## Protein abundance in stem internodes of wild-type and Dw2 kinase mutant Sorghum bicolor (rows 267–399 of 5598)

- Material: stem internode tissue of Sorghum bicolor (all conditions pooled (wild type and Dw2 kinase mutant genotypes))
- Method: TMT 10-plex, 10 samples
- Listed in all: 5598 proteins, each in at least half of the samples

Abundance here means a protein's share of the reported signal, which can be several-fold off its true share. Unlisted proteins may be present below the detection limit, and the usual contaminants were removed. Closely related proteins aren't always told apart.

- Arabidopsis O-methyltransferase 1 Rice O-methyltransferase, putative, expressed (Sobic.007G047300.1); 0.071%
- Arabidopsis BCL-2-associated athanogene 7 Rice IQ calmodulin-binding motif family protein, putative, expressed (Sobic.004G004600.2); 0.071%
- Arabidopsis Arginyl-tRNA synthetase, class Ic Rice arginyl-tRNA synthetase, putative, expressed (Sobic.009G056200.2); 0.071%
- Arabidopsis Cobalamin-independent synthase family protein Rice 5-methyltetrahydropteroyltriglutamate--homocysteine methyltransferase, putative, expressed (Sobic.001G148900.2); 0.07%
- Arabidopsis Transducin family protein / WD-40 repeat family protein Rice lissencephaly type-1-like homology motif, putative, expressed (Sobic.007G051700.1); 0.07%
- Arabidopsis microtubule-associated protein 65-2 Rice microtubule associated protein, putative, expressed (Sobic.010G129700.1); 0.07%
- Arabidopsis triosephosphate isomerase Rice triosephosphate isomerase, chloroplast precursor, putative, expressed (Sobic.002G277100.1); 0.07%
- Arabidopsis glucan synthase-like 12 Rice 1,3-beta-glucan synthase component domain containing protein, expressed (Sobic.010G275800.1); 0.07%
- Arabidopsis AMP-dependent synthetase and ligase family protein Rice acyl-CoA synthetase protein, putative, expressed (Sobic.005G020300.5); 0.07%
- Arabidopsis NAD(P)-binding Rossmann-fold superfamily protein Rice enoyl-acyl-carrier-protein reductase NADH, chloroplast precursor, expressed (Sobic.007G112100.2); 0.07%
- Arabidopsis ARM repeat superfamily protein Rice HEAT repeat family protein, putative, expressed (Sobic.002G350600.1); 0.069%
- Arabidopsis S-adenosyl-L-methionine-dependent methyltransferases superfamily protein Rice methyltransferase, putative, expressed (Sobic.003G379600.1); 0.069%
- Arabidopsis voltage dependent anion channel 1 Rice isochorismate synthase 1, chloroplast precursor, putative, expressed (Sobic.002G180300.1); 0.069%
- Arabidopsis Ribosomal protein L13 family protein Rice ribosomal protein L13, putative, expressed (Sobic.009G022400.1); 0.069%
- Arabidopsis TCP-1/cpn60 chaperonin family protein Rice T-complex protein, putative, expressed (Sobic.001G530800.1); 0.069%
- Arabidopsis Transducin/WD40 repeat-like superfamily protein Rice WD domain, G-beta repeat domain containing protein, expressed (Sobic.001G170100.1); 0.069%
- Arabidopsis FASCICLIN-like arabinogalactan 2 Rice fasciclin-like arabinogalactan protein 8 precursor, putative, expressed (Sobic.009G055900.1); 0.068%
- Arabidopsis heat shock protein 70 (Hsp 70) family protein Rice DnaK family protein, putative, expressed (Sobic.004G263500.2); 0.068%
- Arabidopsis cysteine synthase C1 Rice cysteine synthase, chloroplast/chromoplast precursor, putative, expressed (Sobic.006G016900.1); 0.068%
- Arabidopsis glutathione S-transferase PHI 10 Rice glutathione S-transferase, C-terminal domain containing protein, expressed (Sobic.002G283500.3); 0.068%
- Arabidopsis regulatory particle AAA-ATPase 2A Rice 26S protease regulatory subunit 4, putative, expressed (Sobic.002G428200.1); 0.068%
- Arabidopsis chaperonin-60alpha Rice T-complex protein, putative, expressed (Sobic.009G098100.1); 0.068%
- Arabidopsis eukaryotic elongation factor 5A-1 Rice eukaryotic translation initiation factor 5A, putative, expressed (Sobic.002G363100.2); 0.068%
- Arabidopsis enolase 1 Rice enolase, putative, expressed (Sobic.002G186900.1); 0.068%
- Arabidopsis winged-helix DNA-binding transcription factor family protein Rice AT hook-containing DNA-binding protein, putative, expressed (Sobic.002G056300.1); 0.067%
- Arabidopsis Ribosomal L5P family protein Rice ribosomal protein L5, putative, expressed (Sobic.003G025200.2); 0.067%
- Arabidopsis ATP-citrate lyase A-3 Rice ATP-grasp domain containing protein, expressed (Sobic.008G132700.1); 0.067%
- Arabidopsis receptor-like kinase 1 Rice atypical receptor-like kinase MARK, putative, expressed (Sobic.001G451800.1); 0.067%
- Arabidopsis proliferating cell nuclear antigen 2 Rice PCNA - Putative DNA replicative polymerase clamp, expressed (Sobic.004G336600.1); 0.067%
- Arabidopsis RAN GTPase 3 Rice ras-related protein, putative, expressed (Sobic.009G240900.1); 0.067%
- Arabidopsis Alanyl-tRNA synthetase Rice alanyl-tRNA synthetase, putative, expressed (Sobic.008G082500.1); 0.067%
- Arabidopsis Insulinase (Peptidase family M16) protein Rice mitochondrial-processing peptidase subunit alpha, mitochondrial precursor, putative, expressed (Sobic.003G034900.2); 0.067%
- Arabidopsis MIRO-related GTP-ase 1 Rice ATP/GTP/Ca++ binding protein, putative, expressed (Sobic.001G042200.2); 0.066%
- Arabidopsis proteasome subunit PAB1 Rice peptidase, T1 family, putative, expressed (Sobic.004G224900.1); 0.066%
- Arabidopsis translocon at the inner envelope membrane of chloroplasts 110 Rice ATTIC110/TIC110, putative, expressed (Sobic.001G208700.2); 0.066%
- Arabidopsis Adaptin family protein Rice adapitin protein, putative, expressed (Sobic.001G369000.1); 0.066%
- Arabidopsis cell elongation protein / DWARF1 / DIMINUTO (DIM) Rice FAD-linked oxidoreductase protein, putative, expressed (Sobic.010G277300.2); 0.066%
- Arabidopsis Ras-related small GTP-binding family protein Rice ADP-ribosylation factor, putative, expressed (Sobic.002G078400.1); 0.066%
- Arabidopsis ILITYHIA Rice HEAT repeat family protein, putative, expressed (Sobic.001G110600.2); 0.066%
- Arabidopsis ketol-acid reductoisomerase Rice ketol-acid reductoisomerase, chloroplast precursor, putative, expressed (Sobic.003G239900.1); 0.066%
- Arabidopsis 2-oxoacid dehydrogenases acyltransferase family protein Rice 2-oxo acid dehydrogenases acyltransferase domain containing protein, expressed (Sobic.008G059900.2); 0.066%
- Arabidopsis protein phosphatase 2A subunit A2 Rice HEAT repeat family protein, putative, expressed (Sobic.010G020400.1); 0.065%
- Arabidopsis little nuclei1 Rice nuclear matrix constituent protein 1-like, putative, expressed (Sobic.004G264300.1); 0.065%
- Arabidopsis myosin heavy chain-related Rice DNA repair ATPase-related, putative, expressed (Sobic.007G201800.2); 0.065%
- Arabidopsis Phosphofructokinase family protein Rice pyrophosphate--fructose 6-phosphate 1-phosphotransferase subunit alpha, putative, expressed (Sobic.004G261800.1); 0.065%
- Arabidopsis RAB GTPase homolog G3F Rice ras-related protein, putative, expressed (Sobic.009G198500.1); 0.065%
- Arabidopsis general regulatory factor 2 Rice 14-3-3 protein, putative, expressed (Sobic.005G145201.1); 0.064%
- Arabidopsis MA3 domain-containing protein Rice MA3 domain containing protein, expressed (Sobic.007G023700.1); 0.064%
- Arabidopsis AAA-type ATPase family protein Rice 26S protease regulatory subunit, putative, expressed (Sobic.004G082900.1); 0.064%
- Arabidopsis HEAT SHOCK PROTEIN 89.1 Rice heat shock protein, putative, expressed (Sobic.008G111600.1); 0.064%
- Arabidopsis Glutathione S-transferase family protein Rice IN2-1 protein, putative, expressed (Sobic.001G412800.2); 0.064%
- Arabidopsis potassium channel beta subunit 1 Rice oxidoreductase, aldo/keto reductase family protein, putative, expressed (Sobic.004G345500.1); 0.064%
- Arabidopsis nucleosome assembly protein 1 (Sobic.010G038800.2); 0.064%
- Arabidopsis dehydratase family Rice dihydroxy-acid dehydratase, putative, expressed (Sobic.007G167800.1); 0.064%
- Arabidopsis delta 1-pyrroline-5-carboxylate synthase 2 Rice amino acid kinase, putative, expressed (Sobic.009G160100.4); 0.064%
- Arabidopsis uridine 5\-monophosphate synthase / UMP synthase (PYRE-F) (UMPS) Rice uridine 5-monophosphate synthase, putative, expressed (Sobic.003G427200.1); 0.064%
- Arabidopsis aldehyde dehydrogenase 6B2 Rice aldehyde dehydrogenase, putative, expressed (Sobic.002G062500.1); 0.064%
- Arabidopsis xyloglucan endotransglucosylase/hydrolase 5 Rice glycosyl hydrolases family 16, putative, expressed (Sobic.005G140001.1); 0.063%
- Arabidopsis calmodulin 5 Rice OsCam1-3 - Calmodulin, expressed (Sobic.009G180000.1); 0.063%
- Arabidopsis Peroxidase superfamily protein Rice peroxidase precursor, putative, expressed (Sobic.003G127100.2); 0.063%
- Arabidopsis Ribosomal S17 family protein Rice 40S ribosomal protein S17, putative, expressed (Sobic.010G076400.1); 0.063%
- Arabidopsis endomembrane-type CA-ATPase 4 Rice calcium-transporting ATPase, endoplasmic reticulum-type, putative, expressed (Sobic.001G413900.1); 0.063%
- Arabidopsis SHV3-like 1 Rice glycerophosphoryl diester phosphodiesterase family protein, putative, expressed (Sobic.006G116000.1); 0.063%
- Arabidopsis cold-regulated 47 Rice dehydrin, putative, expressed (Sobic.004G286600.1); 0.063%
- Arabidopsis eukaryotic translation initiation factor 4G Rice eukaryotic translation initiation factor 4G, putative, expressed (Sobic.002G335600.4); 0.062%
- Arabidopsis nuclear pore anchor Rice nuclear-pore anchor, putative, expressed (Sobic.004G242400.1); 0.062%
- Arabidopsis RAB GTPase homolog 8A Rice ras-related protein, putative, expressed (Sobic.009G164700.1); 0.062%
- Arabidopsis rhamnose biosynthesis 1 Rice NAD dependent epimerase/dehydratase family domain containing protein, expressed (Sobic.001G418000.2); 0.062%
- Arabidopsis PLC-like phosphodiesterase family protein Rice glycerophosphoryl diester phosphodiesterase family protein, putative, expressed (Sobic.004G197600.1); 0.062%
- Arabidopsis villin 4 Rice villin protein, putative, expressed (Sobic.010G216000.2); 0.062%
- Arabidopsis glyoxalase I homolog Rice glyoxalase family protein, putative, expressed (Sobic.007G069200.2); 0.062%
- Arabidopsis binding Rice expressed protein (Sobic.010G090500.1); 0.061%
- Arabidopsis Rice hsp20/alpha crystallin family protein, putative, expressed (Sobic.001G264300.1); 0.061%
- Arabidopsis hydroxyproline-rich glycoprotein family protein Rice stress responsive protein, putative, expressed (Sobic.003G105700.1); 0.061%
- Arabidopsis pectin methylesterase 2 Rice pectinesterase, putative, expressed (Sobic.003G148400.1); 0.061%
- Arabidopsis RNA binding Plectin/S10 domain-containing protein Rice 40S ribosomal protein S10, putative, expressed (Sobic.006G081100.1); 0.061%
- Arabidopsis FASCICLIN-like arabinogalactan protein 8 Rice fasciclin-like arabinogalactan protein, putative, expressed (Sobic.006G186300.2); 0.061%
- Arabidopsis AAA-type ATPase family protein Rice vesicle-fusing ATPase, putative, expressed (Sobic.001G161700.1); 0.061%
- Arabidopsis O-acetylserine (thiol) lyase (OAS-TL) isoform A1 Rice cysteine synthase, putative, expressed (Sobic.008G179900.2); 0.061%
- Sobic.010G192500.1; 0.061%
- Arabidopsis Pectinacetylesterase family protein Rice pectinacetylesterase domain containing protein, expressed (Sobic.006G204500.1); 0.061%
- Arabidopsis Thioredoxin superfamily protein Rice peroxiredoxin, putative, expressed (Sobic.010G197200.1); 0.061%
- Arabidopsis Ribosomal protein S11 family protein Rice ribosomal protein, putative, expressed (Sobic.010G206200.1); 0.061%
- Arabidopsis DC1 domain-containing protein Rice PDI, putative, expressed (Sobic.001G342600.1); 0.06%
- Arabidopsis 20S proteasome alpha subunit G1 Rice peptidase, T1 family, putative, expressed (Sobic.002G394600.1); 0.06%
- Arabidopsis pyruvate decarboxylase-2 Rice pyruvate decarboxylase isozyme 2, putative, expressed (Sobic.001G405500.1); 0.06%
- Arabidopsis Argonaute family protein Rice argonaute, putative, expressed (Sobic.009G259900.1); 0.06%
- Arabidopsis Transketolase family protein Rice transketolase, putative, expressed (Sobic.002G259700.1); 0.06%
- Arabidopsis Proteasome component (PCI) domain protein Rice proteasome subunit, putative, expressed (Sobic.001G283200.2); 0.06%
- Arabidopsis hexokinase 1 Rice hexokinase, putative, expressed (Sobic.009G203500.1); 0.059%
- Arabidopsis phosphate transporter 3 (Sobic.010G080900.1); 0.059%
- Arabidopsis calcium-dependent protein kinase 6 Rice CAMK_CAMK_like.9 - CAMK includes calcium/calmodulin depedent protein kinases, expressed (Sobic.003G225200.1); 0.059%
- Arabidopsis Endomembrane protein 70 protein family Rice transmembrane 9 superfamily member, putative, expressed (Sobic.004G331900.1); 0.059%
- Arabidopsis ribosomal protein L23AB Rice 60S ribosomal protein L23A, putative, expressed (Sobic.010G060500.2); 0.059%
- Arabidopsis 26S proteasome regulatory complex, non-ATPase subcomplex, Rpn2/Psmd1 subunit Rice proteasome/cyclosome repeat containing protein, expressed (Sobic.006G208500.1); 0.059%
- Arabidopsis peroxisomal 3-ketoacyl-CoA thiolase 3 Rice 3-ketoacyl-CoA thiolase, peroxisomal precursor, putative, expressed (Sobic.001G230100.1); 0.059%
- Arabidopsis Phosphoglycerate kinase family protein Rice phosphoglycerate kinase protein, putative, expressed (Sobic.009G183700.1); 0.059%
- Arabidopsis Glycosyl transferase, family 35 Rice alpha-glucan phosphorylast isozyme, putative, expressed (Sobic.001G083900.1); 0.059%
- Arabidopsis ribosomal protein S27 Rice 40S ribosomal protein S27, putative, expressed (Sobic.004G145801.1); 0.059%
- Arabidopsis ATP/GTP-binding protein family Rice (Sobic.010G169600.1); 0.059%
- Arabidopsis Ribosomal protein S7e family protein Rice 40S ribosomal protein S7, putative, expressed (Sobic.001G403500.1); 0.058%
- Arabidopsis cytochrome B5 isoform B Rice cytochrome b5-like Heme/Steroid binding domain containing protein, expressed (Sobic.009G008900.1); 0.058%
- Arabidopsis FAD/NAD(P)-binding oxidoreductase Rice NADH-cytochrome b5 reductase, putative, expressed (Sobic.003G049200.1); 0.058%
- Arabidopsis Translation protein SH3-like family protein Rice 60S ribosomal protein L21-2, putative, expressed (Sobic.001G226500.1); 0.058%
- Arabidopsis Aldolase-type TIM barrel family protein Rice 2-dehydro-3-deoxyphosphooctonate aldolase, putative, expressed (Sobic.008G075200.1); 0.058%
- Arabidopsis SEC7-like guanine nucleotide exchange family protein Rice guanine nucleotide exchange family protein, putative, expressed (Sobic.001G437400.1); 0.058%
- Arabidopsis HXXXD-type acyl-transferase family protein Rice transferase family protein, putative, expressed (Sobic.003G219800.1); 0.058%
- Arabidopsis vacuolar sorting receptor homolog 1 Rice vacuolar-sorting receptor precursor, putative, expressed (Sobic.005G013300.1); 0.057%
- Arabidopsis RAB GTPase homolog A4A Rice ras-related protein, putative, expressed (Sobic.001G475500.1); 0.057%
- Arabidopsis Rice expressed protein (Sobic.001G231200.1); 0.057%
- Sobic.001G465400.3; 0.057%
- Arabidopsis seryl-tRNA synthetase / serine--tRNA ligase Rice seryl-tRNA synthetase, putative, expressed (Sobic.001G468600.1); 0.057%
- Arabidopsis CLIP-associated protein Rice HEAT repeat family protein, putative, expressed (Sobic.006G140600.1); 0.057%
- Arabidopsis Peptidase M20/M25/M40 family protein Rice hydrolase, putative, expressed (Sobic.004G275600.1); 0.057%
- Arabidopsis nucleolin like 2 Rice nucleolin, putative, expressed (Sobic.001G224200.1); 0.057%
- Arabidopsis Thiolase family protein Rice acetyl-CoA acetyltransferase, cytosolic, putative, expressed (Sobic.008G190100.2); 0.057%
- Arabidopsis manganese superoxide dismutase 1 Rice superoxide dismutase, mitochondrial precursor, putative, expressed (Sobic.009G093200.1); 0.057%
- Arabidopsis GTP binding Rice GTP-binding protein, putative, expressed (Sobic.007G071900.1); 0.057%
- Arabidopsis Pyruvate kinase family protein Rice pyruvate kinase, putative, expressed (Sobic.003G130800.1); 0.057%
- Arabidopsis Carbohydrate-binding-like fold Rice nodal modulator 1 precursor, putative, expressed (Sobic.003G143800.1); 0.057%
- Arabidopsis phosphoenolpyruvate carboxylase 3 Rice phosphoenolpyruvate carboxylase, putative, expressed (Sobic.003G301800.1); 0.057%
- Arabidopsis 6-phosphogluconate dehydrogenase family protein Rice 6-phosphogluconate dehydrogenase, decarboxylating, putative, expressed (Sobic.005G115600.2); 0.057%
- Arabidopsis non-ATPase subunit 9 Rice proteasome subunit, putative, expressed (Sobic.008G161800.1); 0.056%
- Arabidopsis annexin 7 Rice annexin, putative, expressed (Sobic.010G089500.1); 0.056%
- Arabidopsis eukaryotic translation initiation factor 2 (eIF-2) family protein Rice eukaryotic translation initiation factor 5B, putative, expressed (Sobic.009G255800.1); 0.056%
- Sobic.001G353501.1; 0.055%
- Arabidopsis Root hair defective 3 GTP-binding protein (RHD3) Rice SEY1, putative, expressed (Sobic.003G195500.1); 0.055%
- Arabidopsis NOP56-like pre RNA processing ribonucleoprotein Rice nucleolar protein NOP5-1, putative, expressed (Sobic.001G372800.2); 0.055%
- Arabidopsis cystatin B Rice cysteine proteinase inhibitor precursor protein, putative, expressed (Sobic.003G126800.1); 0.055%
- Arabidopsis exportin 1A Rice (Sobic.001G004400.1); 0.055%
- Arabidopsis Ribosomal L22e protein family Rice 60S ribosomal protein L22-2, putative, expressed (Sobic.001G376600.1); 0.055%
- Arabidopsis alpha/beta-Hydrolases superfamily protein Rice endo-1,3 (Sobic.009G129800.1); 0.055%
- Arabidopsis Ribosomal protein L18e/L15 superfamily protein Rice 60S ribosomal protein, putative, expressed (Sobic.002G372400.1); 0.055%